Title: DUX4-associated proteins in nuclear extracts of human Flp-In T-REx 293 cells by tandem affinity purification

DUX4 is a double-homeobox transcription factor. Its inappropriate expression in skeletal muscle underlies facioscapulohumeral muscular dystrophy (FSHD), where it kills cells by switching on its target genes. Here, DUX4 carrying a streptavidin-binding peptide and an HA tag was induced with doxycycline in HEK293-derived Flp-In T-REx cells. Nuclear extracts were purified in two steps, on streptavidin and then on anti-HA beads, and compared with the same procedure on parental cells without the tagged bait.

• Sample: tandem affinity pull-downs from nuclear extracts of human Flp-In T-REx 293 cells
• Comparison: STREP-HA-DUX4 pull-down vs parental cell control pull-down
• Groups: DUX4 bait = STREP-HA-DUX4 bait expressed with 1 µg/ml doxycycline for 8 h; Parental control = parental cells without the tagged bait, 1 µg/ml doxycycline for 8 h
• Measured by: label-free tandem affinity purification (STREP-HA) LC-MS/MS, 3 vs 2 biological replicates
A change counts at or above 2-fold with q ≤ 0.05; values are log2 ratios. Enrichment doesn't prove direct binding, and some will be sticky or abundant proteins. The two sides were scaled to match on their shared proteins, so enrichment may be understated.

Of 155 proteins tested, 7 were enriched.

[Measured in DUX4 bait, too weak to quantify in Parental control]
• Double homeobox protein 4 (DUX4/DUX4L9/DUX4L7/…) — 3/3 replicates
• Anaphase-promoting complex subunit 7 (ANAPC7) — 3/3 replicates
• Cell division cycle protein 23 homolog (CDC23) — 3/3 replicates
• Mediator of RNA polymerase II transcription subunit 20 (MED20) — 3/3 replicates
• Mediator of RNA polymerase II transcription subunit 21 (MED21) — 3/3 replicates
• Mediator of RNA polymerase II transcription subunit 28 (MED28) — 3/3 replicates
• Cell division cycle protein 27 homolog (CDC27) — 3/3 replicates

Besides DUX4 itself, the proteins found only with the bait include three subunits of the anaphase-promoting complex (CDC23, CDC27, ANAPC7) and three subunits of the Mediator coactivator (MED20, MED21, MED28), the latter fitting DUX4's role as a transcriptional activator. These are associations of a briefly overexpressed bait in kidney-derived cells rather than muscle, so they reflect enrichment in the purification and not cellular abundance.